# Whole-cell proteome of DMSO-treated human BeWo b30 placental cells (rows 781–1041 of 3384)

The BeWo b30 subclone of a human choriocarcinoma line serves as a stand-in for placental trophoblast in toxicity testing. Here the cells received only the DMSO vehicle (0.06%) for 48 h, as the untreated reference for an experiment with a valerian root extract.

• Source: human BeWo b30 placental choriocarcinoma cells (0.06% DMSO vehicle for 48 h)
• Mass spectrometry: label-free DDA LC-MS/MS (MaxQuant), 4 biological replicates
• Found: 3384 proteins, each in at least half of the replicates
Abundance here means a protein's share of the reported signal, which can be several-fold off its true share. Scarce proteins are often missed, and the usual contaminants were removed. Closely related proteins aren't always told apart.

781. GOLGA3 Golgin subfamily A member 3 [0.017%]
782. STAT1 Signal transducer and activator of transcription 1-alpha/beta [0.017%]
783. RBM17 Splicing factor 45 [0.017%]
784. NUP214 Nuclear pore complex protein Nup214 [0.017%]
785. SMNDC1 Survival of motor neuron-related-splicing factor 30 [0.017%]
786. PPP1CC Serine/threonine-protein phosphatase PP1-gamma catalytic subunit [0.017%]
787. HYPK Huntingtin-interacting protein K [0.017%]
788. EPCAM Epithelial cell adhesion molecule [0.017%]
789. NPEPPS Puromycin-sensitive aminopeptidase [0.017%]
790. SNAP23 Synaptosomal-associated protein 23 [0.017%]
791. SKIC8 Superkiller complex protein 8 [0.017%]
792. ZC3H11A Zinc finger CCCH domain-containing protein 11A [0.017%]
793. ATP6V1A V-type proton ATPase catalytic subunit A [0.016%]
794. DNAJC2 DnaJ homolog subfamily C member 2 [0.016%]
795. CLIC3 Chloride intracellular channel protein 3 [0.016%]
796. UBL4A Ubiquitin-like protein 4A [0.016%]
797. ZYX Zyxin [0.016%]
798. WARS1 Tryptophan--tRNA ligase, cytoplasmic [0.016%]
799. SNX12 Sorting nexin-12 [0.016%]
800. ARFGAP2 ADP-ribosylation factor GTPase-activating protein 2 [0.016%]
801. CAPNS1 Calpain small subunit 1 [0.016%]
802. FTSJ3 pre-rRNA 2'-O-ribose RNA methyltransferase FTSJ3 [0.016%]
803. SEPTIN11 Septin-11 [0.016%]
804. YTHDF2 YTH domain-containing family protein 2 [0.016%]
805. SF3B5 Splicing factor 3B subunit 5 [0.016%]
806. S100A13 Protein S100-A13 [0.016%]
807. B2M [0.016%]
808. REXO1 RNA exonuclease 1 homolog [0.016%, seen in 3 of 4]
809. BCCIP BRCA2 and CDKN1A-interacting protein [0.016%]
810. NECTIN2 Nectin-2 [0.016%]
811. DDX3X ATP-dependent RNA helicase DDX3X [0.016%]
812. SLC25A6 ADP/ATP translocase 3 [0.016%]
813. PSMC2 26S proteasome regulatory subunit 7 [0.016%]
814. DYNC1I2 Cytoplasmic dynein 1 intermediate chain 2 [0.016%]
815. AK6 Adenylate kinase isoenzyme 6 [0.016%]
816. ATXN10 Ataxin-10 [0.016%]
817. UBE2K Ubiquitin-conjugating enzyme E2 K [0.016%]
818. SARS1 Serine--tRNA ligase, cytoplasmic [0.016%]
819. CLNS1A Methylosome subunit pICln [0.016%]
820. NACA Nascent polypeptide-associated complex subunit alpha, muscle-specific form [0.016%]
821. CLIC4 Chloride intracellular channel protein 4 [0.016%]
822. KARS1 Lysine--tRNA ligase [0.016%]
823. NHP2 H/ACA ribonucleoprotein complex subunit 2 [0.016%]
824. HPDL 4-hydroxyphenylpyruvate dioxygenase-like protein [0.016%]
825. ELOC Elongin-C [0.016%]
826. SH3GLB2 Endophilin-B2 [0.016%]
827. PLS1 Plastin-1 [0.016%]
828. GOLGA4 Golgin subfamily A member 4 [0.016%]
829. MRRF Ribosome-recycling factor, mitochondrial [0.016%]
830. TOP2A DNA topoisomerase 2-alpha [0.016%]
831. UQCRB Cytochrome b-c1 complex subunit 7 [0.015%]
832. EIF4E Eukaryotic translation initiation factor 4E [0.015%]
833. NDUFS1 NADH-ubiquinone oxidoreductase 75 kDa subunit, mitochondrial [0.015%]
834. PTRHD1 Putative peptidyl-tRNA hydrolase PTRHD1 [0.015%]
835. CCDC6 Coiled-coil domain-containing protein 6 [0.015%]
836. TXN2 Thioredoxin, mitochondrial [0.015%]
837. AFDN Afadin [0.015%]
838. G3BP2 Ras GTPase-activating protein-binding protein 2 [0.015%]
839. LYPLA2 Acyl-protein thioesterase 2 [0.015%]
840. SNRPD3 Small nuclear ribonucleoprotein Sm D3 [0.015%]
841. LAMP1 Lysosome-associated membrane glycoprotein 1 [0.015%]
842. SF3A2 Splicing factor 3A subunit 2 [0.015%]
843. UBE2M NEDD8-conjugating enzyme Ubc12 [0.015%]
844. PARVA Alpha-parvin [0.015%]
845. VAMP3 Vesicle-associated membrane protein 3 [0.015%]
846. POLR1G DNA-directed RNA polymerase I subunit RPA34 [0.015%]
847. PQBP1 Polyglutamine-binding protein 1 [0.015%]
848. NAXE NAD(P)H-hydrate epimerase [0.015%]
849. UCHL5 Ubiquitin carboxyl-terminal hydrolase isozyme L5 [0.015%]
850. U2AF1 Splicing factor U2AF 35 kDa subunit [0.015%]
851. BLVRB Flavin reductase (NADPH) [0.015%]
852. TIGAR Fructose-2,6-bisphosphatase TIGAR [0.015%]
853. NDUFS3 NADH dehydrogenase [ubiquinone] iron-sulfur protein 3, mitochondrial [0.015%]
854. MIX23 Protein MIX23 [0.015%]
855. ADSS2 Adenylosuccinate synthetase isozyme 2 [0.015%]
856. LUZP1 Leucine zipper protein 1 [0.015%]
857. RCC1 Regulator of chromosome condensation [0.015%]
858. GPI Glucose-6-phosphate isomerase [0.015%]
859. PAF1 RNA polymerase II-associated factor 1 homolog [0.015%]
860. FBN2 Fibrillin-2 [0.015%]
861. SERPINH1 Serpin H1 [0.015%]
862. NOP16 Nucleolar protein 16 [0.015%]
863. HMGN1 Non-histone chromosomal protein HMG-14 [0.015%]
864. TIMM44 Mitochondrial import inner membrane translocase subunit TIM44 [0.015%]
865. LSM3 U6 snRNA-associated Sm-like protein LSm3 [0.015%]
866. TXNDC17 Thioredoxin domain-containing protein 17 [0.015%]
867. MTAP S-methyl-5'-thioadenosine phosphorylase [0.015%]
868. FAM3C Protein FAM3C [0.015%]
869. FTH1 Ferritin heavy chain [0.015%]
870. PPP1R13L RelA-associated inhibitor [0.015%]
871. RAI14 Ankycorbin [0.015%]
872. HINT2 Adenosine 5'-monophosphoramidase HINT2 [0.015%]
873. NAPG Gamma-soluble NSF attachment protein [0.015%]
874. CHMP4A Charged multivesicular body protein 4a [0.015%]
875. LRP1 Prolow-density lipoprotein receptor-related protein 1 [0.014%]
876. SMPDL3B Acid sphingomyelinase-like phosphodiesterase 3b [0.014%]
877. CWC15 Spliceosome-associated protein CWC15 homolog [0.014%]
878. QKI KH domain-containing RNA-binding protein QKI [0.014%]
879. RPA2 Replication protein A 32 kDa subunit [0.014%]
880. NUP98 Nuclear pore complex protein Nup98-Nup96 [0.014%]
881. ATG3 Ubiquitin-like-conjugating enzyme ATG3 [0.014%]
882. CETN2 Centrin-2 [0.014%]
883. LPP Lipoma-preferred partner [0.014%]
884. PACSIN2 Protein kinase C and casein kinase substrate in neurons protein 2 [0.014%]
885. PPP1R7 Protein phosphatase 1 regulatory subunit 7 [0.014%]
886. SRP54 Signal recognition particle subunit SRP54 [0.014%]
887. ATP6V1F V-type proton ATPase subunit F [0.014%]
888. GGCT Gamma-glutamylcyclotransferase [0.014%]
889. PPT1 Palmitoyl-protein thioesterase 1 [0.014%]
890. EIF3K Eukaryotic translation initiation factor 3 subunit K [0.014%]
891. MRPS23 Small ribosomal subunit protein mS23 [0.014%]
892. COPS8 COP9 signalosome complex subunit 8 [0.014%]
893. SNRPA1 U2 small nuclear ribonucleoprotein A' [0.014%]
894. HSD17B10 3-hydroxyacyl-CoA dehydrogenase type-2 [0.014%]
895. KNOP1 Lysine-rich nucleolar protein 1 [0.014%]
896. ANXA8L1 Annexin A8-like protein 1 [0.014%]
897. SCAF11 Protein SCAF11 [0.014%]
898. MBD3 Methyl-CpG-binding domain protein 3 [0.014%]
899. MPST 3-mercaptopyruvate sulfurtransferase [0.014%]
900. AIF1L Allograft inflammatory factor 1-like [0.014%]
901. TMED4 Transmembrane emp24 domain-containing protein 4 [0.014%]
902. HLA-C HLA class I histocompatibility antigen, C alpha chain [0.014%]
903. PACSIN3 Protein kinase C and casein kinase substrate in neurons protein 3 [0.014%]
904. PSMD9 26S proteasome non-ATPase regulatory subunit 9 [0.014%]
905. PAWR PRKC apoptosis WT1 regulator protein [0.014%]
906. FKBP2 Peptidyl-prolyl cis-trans isomerase FKBP2 [0.014%]
907. CSNK2B Casein kinase II subunit beta [0.014%]
908. SDF2L1 Stromal cell-derived factor 2-like protein 1 [0.014%]
909. CA2 [0.014%]
910. AIMP2 Aminoacyl tRNA synthase complex-interacting multifunctional protein 2 [0.014%]
911. DFFA DNA fragmentation factor subunit alpha [0.014%]
912. PIN4 Peptidyl-prolyl cis-trans isomerase NIMA-interacting 4 [0.014%]
913. RPAP3 RNA polymerase II-associated protein 3 [0.014%]
914. UBE2G2 Ubiquitin-conjugating enzyme E2 G2 [0.014%]
915. H2BC3 Histone H2B type 1-B [0.014%, seen in 3 of 4]
916. PIN1 Peptidyl-prolyl cis-trans isomerase NIMA-interacting 1 [0.014%]
917. ZC3H18 Zinc finger CCCH domain-containing protein 18 [0.014%]
918. MTHFD2 Bifunctional methylenetetrahydrofolate dehydrogenase/cyclohydrolase, mitochondrial [0.014%]
919. TIMM13 Mitochondrial import inner membrane translocase subunit Tim13 [0.013%]
920. CWC27 Spliceosome-associated protein CWC27 homolog [0.013%]
921. LSM4 U6 snRNA-associated Sm-like protein LSm4 [0.013%]
922. RPL4 Large ribosomal subunit protein uL4 [0.013%]
923. U2SURP U2 snRNP-associated SURP motif-containing protein [0.013%]
924. STAM Signal transducing adapter molecule 1 [0.013%]
925. LAD1 Ladinin-1 [0.013%]
926. P4HA2 Prolyl 4-hydroxylase subunit alpha-2 [0.013%]
927. PKP3 Plakophilin-3 [0.013%]
928. HDDC2 5'-deoxynucleotidase HDDC2 [0.013%]
929. KGD4 Alpha-ketoglutarate dehydrogenase component 4 [0.013%]
930. RPL5 Large ribosomal subunit protein uL18 [0.013%]
931. NAA10 N-alpha-acetyltransferase 10 [0.013%]
932. EPRS1 Bifunctional glutamate/proline--tRNA ligase [0.013%]
933. HMMR Hyaluronan mediated motility receptor [0.013%]
934. NELFE Negative elongation factor E [0.013%]
935. UFC1 Ubiquitin-fold modifier-conjugating enzyme 1 [0.013%]
936. MAT2B Methionine adenosyltransferase 2 subunit beta [0.013%]
937. BAG2 BAG family molecular chaperone regulator 2 [0.013%]
938. RNPS1 RNA-binding protein with serine-rich domain 1 [0.013%]
939. GTF2F1 General transcription factor IIF subunit 1 [0.013%]
940. DCP1A mRNA-decapping enzyme 1A [0.013%]
941. ATP5ME ATP synthase F(0) complex subunit e, mitochondrial [0.013%]
942. PPID Peptidyl-prolyl cis-trans isomerase D [0.013%]
943. ENPEP Glutamyl aminopeptidase [0.013%]
944. PRPF3 U4/U6 small nuclear ribonucleoprotein Prp3 [0.013%]
945. STX6 Syntaxin-6 [0.013%]
946. TUBG1 Tubulin gamma-1 chain [0.013%]
947. ERO1A ERO1-like protein alpha [0.013%]
948. ATOX1 Copper transport protein ATOX1 [0.013%]
949. SMTN Smoothelin [0.013%]
950. GCC2 GRIP and coiled-coil domain-containing protein 2 [0.013%]
951. DIAPH1 Protein diaphanous homolog 1 [0.013%]
952. RIF1 Telomere-associated protein RIF1 [0.012%]
953. GLS Glutaminase kidney isoform, mitochondrial [0.012%]
954. PTGES2 Prostaglandin E synthase 2 [0.012%]
955. RFC4 Replication factor C subunit 4 [0.012%]
956. CPOX Oxygen-dependent coproporphyrinogen-III oxidase, mitochondrial [0.012%]
957. RBM25 RNA-binding protein 25 [0.012%]
958. CIAO2B Cytosolic iron-sulfur assembly component 2B [0.012%]
959. COX7C Cytochrome c oxidase subunit 7C, mitochondrial [0.012%]
960. CREB1 Cyclic AMP-responsive element-binding protein 1 [0.012%]
961. BRD4 Bromodomain-containing protein 4 [0.012%]
962. EIF4G2 Eukaryotic translation initiation factor 4 gamma 2 [0.012%]
963. MORF4L2 Mortality factor 4-like protein 2 [0.012%]
964. USP10 Ubiquitin carboxyl-terminal hydrolase 10 [0.012%]
965. TGOLN2 Trans-Golgi network integral membrane protein 2 [0.012%]
966. STX7 Syntaxin-7 [0.012%]
967. CORO1C Coronin-1C [0.012%]
968. MCFD2 Multiple coagulation factor deficiency protein 2 [0.012%]
969. MFAP1 Microfibrillar-associated protein 1 [0.012%]
970. GTSF1 Gametocyte-specific factor 1 [0.012%]
971. PABPC4 Polyadenylate-binding protein 4 [0.012%]
972. NDUFAB1 Acyl carrier protein, mitochondrial [0.012%]
973. CSRP2 Cysteine and glycine-rich protein 2 [0.012%]
974. LARP4 La-related protein 4 [0.012%]
975. FARSA Phenylalanine--tRNA ligase alpha subunit [0.012%]
976. XAGE2 X antigen family member 2 [0.012%]
977. ARPP19 cAMP-regulated phosphoprotein 19 [0.012%]
978. MTPN Myotrophin [0.012%]
979. PRKAR2A cAMP-dependent protein kinase type II-alpha regulatory subunit [0.012%]
980. TRA2B Transformer-2 protein homolog beta [0.012%]
981. TMX1 Thioredoxin-related transmembrane protein 1 [0.012%]
982. COPS2 COP9 signalosome complex subunit 2 [0.012%]
983. PTPN12 Tyrosine-protein phosphatase non-receptor type 12 [0.012%]
984. ERC1 ELKS/Rab6-interacting/CAST family member 1 [0.012%]
985. COA7 Cytochrome c oxidase assembly factor 7 [0.012%]
986. RTN4 Reticulon-4 [0.012%]
987. PRKRA Interferon-inducible double-stranded RNA-dependent protein kinase activator A [0.012%]
988. LIN7C Protein lin-7 homolog C [0.012%]
989. TOP1 DNA topoisomerase 1 [0.012%]
990. XRN2 5'-3' exoribonuclease 2 [0.012%]
991. EPS8L2 Epidermal growth factor receptor kinase substrate 8-like protein 2 [0.012%]
992. ATP5PO ATP synthase peripheral stalk subunit OSCP, mitochondrial [0.012%]
993. HARS [0.012%]
994. C5orf22 UPF0489 protein C5orf22 [0.012%]
995. CCAR2 Cell cycle and apoptosis regulator protein 2 [0.012%]
996. GADD45GIP1 Large ribosomal subunit protein mL64 [0.012%]
997. NUDT21 Cleavage and polyadenylation specificity factor subunit 5 [0.012%]
998. IDI1 Isopentenyl-diphosphate Delta-isomerase 1 [0.012%]
999. GARS1 Glycine--tRNA ligase [0.012%]
1000. RCOR1 REST corepressor 1 [0.012%]
1001. FXN Frataxin, mitochondrial [0.012%]
1002. PSAT1 Phosphoserine aminotransferase [0.012%]
1003. CD99 CD99 antigen [0.012%]
1004. PDLIM7 PDZ and LIM domain protein 7 [0.012%]
1005. PRSS8 Prostasin [0.011%]
1006. CEP85 Centrosomal protein of 85 kDa [0.011%]
1007. THOP1 Thimet oligopeptidase [0.011%]
1008. SEC61B Protein transport protein Sec61 subunit beta [0.011%]
1009. SGTA Small glutamine-rich tetratricopeptide repeat-containing protein alpha [0.011%]
1010. CDK5RAP3 CDK5 regulatory subunit-associated protein 3 [0.011%]
1011. ENG Endoglin [0.011%]
1012. SAFB2 Scaffold attachment factor B2 [0.011%]
1013. COTL1 Coactosin-like protein [0.011%]
1014. CS Citrate synthase, mitochondrial [0.011%]
1015. SSR4 Translocon-associated protein subunit delta [0.011%]
1016. EDC4 Enhancer of mRNA-decapping protein 4 [0.011%]
1017. TACC3 Transforming acidic coiled-coil-containing protein 3 [0.011%]
1018. SEPTIN7 Septin-7 [0.011%]
1019. LRRC47 Leucine-rich repeat-containing protein 47 [0.011%]
1020. GSE1 Genetic suppressor element 1 [0.011%]
1021. IKBIP Inhibitor of nuclear factor kappa-B kinase-interacting protein [0.011%]
1022. SORT1 Sortilin [0.011%]
1023. RABL6 Rab-like protein 6 [0.011%]
1024. COX6B1 Cytochrome c oxidase subunit 6B1 [0.011%]
1025. CBX1 Chromobox protein homolog 1 [0.011%]
1026. STX12 Syntaxin-12 [0.011%]
1027. PON2 Serum paraoxonase/arylesterase 2 [0.011%]
1028. UBE2S Ubiquitin-conjugating enzyme E2 S [0.011%]
1029. TOR1AIP2 Torsin-1A-interacting protein 2 [0.011%]
1030. C9orf78 Splicing factor C9orf78 [0.011%]
1031. SUCLG2 Succinate--CoA ligase [GDP-forming] subunit beta, mitochondrial [0.011%]
1032. HTATSF1 17S U2 SnRNP complex component HTATSF1 [0.011%]
1033. RAP1B Ras-related protein Rap-1b [0.011%]
1034. GINS3 DNA replication complex GINS protein PSF3 [0.011%]
1035. PIH1D1 PIH1 domain-containing protein 1 [0.011%]
1036. METAP2 Methionine aminopeptidase 2 [0.011%]
1037. PPP3R1 Calcineurin subunit B type 1 [0.011%]
1038. PHF5A PHD finger-like domain-containing protein 5A [0.011%]
1039. DPYSL2 Dihydropyrimidinase-related protein 2 [0.011%]
1040. ABI1 Abl interactor 1 [0.011%]
1041. PPIH Peptidyl-prolyl cis-trans isomerase H [0.011%]